# Gtpbp10 – GTP-binding protein 10 in Mus musculus

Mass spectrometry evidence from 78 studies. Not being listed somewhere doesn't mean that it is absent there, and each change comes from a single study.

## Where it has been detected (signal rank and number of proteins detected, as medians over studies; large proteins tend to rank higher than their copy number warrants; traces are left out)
* B16-F10 cells; #1500 of 7400 (1 study)
* MIN6 cells; #1800 of 8300 (1 study)
* NSC-34 cells; #2100 of 6300 (1 study)
* colon epithelial cells; #2600 of 7700 (1 study)
* KP-1 cells; #1900 of 3600 (1 study)
* iKras PDAC cells; #2600 of 5100 (1 study)
* B cells; #3200 of 7500 (1 study)
* hepatocytes; #3300 of 7100 (2 studies, 2300 to 4300)
* spermatogonia; #3300 of 7300 (1 study)
* KPK cells; #2400 of 3700 (1 study)
* LM3 cells; #3100 of 5800 (1 study)
* N9 microglia; #3400 of 6300 (1 study)
* embryonic fibroblasts; #3700 of 7700 (3 studies, 420 to 3800)
* intestinal organoids; #3100 of 5300 (2 studies, 2900 to 3300)
* embryo head; #3700 of 7400 (1 study)
* embryonic stem cells; #3500 of 6100 (11 studies, middle half 3000 to 4200)
* heart left ventricle; #3200 of 5000 (1 study)
* mIMCD3 cells; #3400 of 5400 (1 study)
* brown adipose tissue; #3600 of 6300 (2 studies, 2400 to 4900)
* intestinal epithelial cells; #3900 of 7300 (1 study)
* Neuro-2a cells; #3900 of 7200 (2 studies, 3200 to 4600)
* cortical astrocytes; #3800 of 6500 (1 study)
* CGR8 cells; #3700 of 6000 (1 study)
* liver; #4100 of 7200 (6 studies, 3800 to 5600)
* small cell lung cancer cells; #3800 of 5700 (1 study)
* spinal cord neural stem cells; #3700 of 5400 (1 study)
* colon epithelium (Mus musculus with Citrobacter rodentium); #4000 of 6300 (1 study)
* CD8+ T cells; #4300 of 7200 (4 studies, 3900 to 4700)
* left atrium; #3800 of 5500 (1 study)
* pancreatic cancer cells; #4400 of 7100 (1 study)
* E0771 cells; #4100 of 6000 (1 study)
* spermatocytes; #4500 of 7000 (1 study)
* kidney; #4700 of 7400 (3 studies, 4000 to 5200)
* IMG microglial cells; #5000 of 8100 (1 study)
* ML-1 cells; #4700 of 7000 (1 study)
* anterior presomitic mesoderm; #5100 of 7800 (1 study)
* spinal cord macrophages; #5400 of 8400 (1 study)
* posterior presomitic mesoderm; #5200 of 7800 (1 study)
* somites; #5300 of 7800 (1 study)
* blood progenitor cells; #5400 of 8300 (1 study)
* neuroblastoma tumor; #5400 of 8200 (2 studies, 4400 to 6400)
* brain; #6000 of 10000 (2 studies, 5900 to 6200)
* glomeruli; #6300 of 9700 (1 study)

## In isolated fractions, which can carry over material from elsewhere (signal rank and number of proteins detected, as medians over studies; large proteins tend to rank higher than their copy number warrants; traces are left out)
* mesothelial cells, membranes; #1400 of 6000 (1 study)

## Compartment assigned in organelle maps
* mitochondrion (UniProt gives nucleus and nucleolus); cortical neurons, E14TG2a cells

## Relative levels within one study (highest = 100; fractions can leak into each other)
* fractions of 4T1 cells: blebbisomes 100, motile vesicles 39, 2800 g pellet 9, large extracellular vesicles 5

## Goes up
* primary B cells from mouse lymph nodes | activated vs naive | 5.8× (n=3)
* CD19+ B cells sorted from lymph nodes of adult C57BL/6 mice | LPS and IL-4 (24 h) vs naive | 2.2× (n=3)
* B cells purified from lymph nodes of adult C57BL/6 mice | anti-CD40 + IL-4 (40 h) vs naive | 3.4× (n=3)
* B cells purified from lymph nodes of adult C57BL/6 mice | anti-IgM (40 h) vs naive | 3× (n=3)
* B cells purified from lymph nodes of adult C57BL/6 mice | anti-IgM + anti-CD40 (40 h) vs naive | 3× (n=3)
* B cells purified from lymph nodes of adult C57BL/6 mice | anti-IgM + anti-CD40 + IL-4 (40 h) vs naive | 3.4× (n=3)
* B cells purified from lymph nodes of adult C57BL/6 mice | anti-IgM + IL-4 (40 h) vs naive | 3.7× (n=3)
* sorted CD45-intermediate B220-intermediate IgM-negative pro- and pre-B cell precursors from bone marrow of mice | leukemia with heterozygous mutant IL7R vs control pro/pre-B cells | 1.9× (n=3)
* CD8+ T cells from wild-type mice | CD3/CD28 stimulation for 48 h vs not stimulated, Foxk1 knockout | 1.9× (n=4)
* decellularized extracellular matrix of colon from mice | DSS colitis day 80 vs healthy | 2.3× (n=5)
* mouse embryonic fibroblasts and early iPSC colonies during reprogramming with Yamanaka factors | CYLD-deficient vs wild-type, day 4 of reprogramming | 1.6× (n=3)
* Percoll-purified mitochondria from hearts of mice | Mterf4 knockout vs control | quantified only in Mterf4 KO (n=4)
* liver of mice | liver-specific Lonp1 knockout vs wild type | 3.6× (n=3)

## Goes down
* mouse E14Tg2a embryonic stem cells | epiblast-like stem cells (72 h) vs 2iL ground state | quantified only in 2iL ground state (n=3)
* mouse E14Tg2a embryonic stem cells | 2iL to serum/LIF for 1 day vs 2iL | quantified only in 2iL ground state (n=3)
* ultrapure mitochondria isolated from hearts of 17-week-old mice | Ssbp1 knockout vs control | 1.8× (n=5)
* heart tissue of mice | heterozygous Chchd10 mutant knock-in vs wild type | 1.3× (n=4)
* mini-gut organoids grown from mouse Lgr5+ intestinal stem cells in Matrigel | differentiated enterocyte-like state (Wnt inhibition with IWP-2) vs crypt-like state (Wnt stimulation with CHIR99021) | 1.9× (n=3)
* mini-gut organoids grown in Matrigel from mouse Lgr5+ intestinal stem cells | differentiated (Wnt inhibition, IWP-2) vs crypt-like (Wnt stimulation, CHIR99021) | 1.8× (n=3)
* livers of adult female mice after 24 h fasting | hepatocyte Tsc1 knockout vs wild type | 1.4× (n=4)

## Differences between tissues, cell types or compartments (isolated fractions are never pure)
* Mus musculus | kidney vs brain | 1.6× higher (n=2)
* Mus musculus nuclear extract | kidney vs liver, ZT7 | 2.2× higher (n=3)
* Mus musculus nuclear extract | kidney vs liver, ZT10 | 1.8× higher (n=3)